# Tc00.1047053510165.10 Heat shock protein DnaJ, putative in Trypanosoma cruzi

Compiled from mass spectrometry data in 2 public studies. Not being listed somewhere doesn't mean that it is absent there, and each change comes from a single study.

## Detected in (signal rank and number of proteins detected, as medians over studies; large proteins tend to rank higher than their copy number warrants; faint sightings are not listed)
epimastigotes  no. 290 of 7500 (1 study)
amastigotes  no. 610 of 4700 (1 study)
trypomastigotes  no. 620 of 3400 (1 study)
cultured cells  no. 1000 of 1900 (1 study)

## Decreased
amastigote vs epimastigote stage [Trypanosoma cruzi CL Brener parasites]: 2.6x (n=8)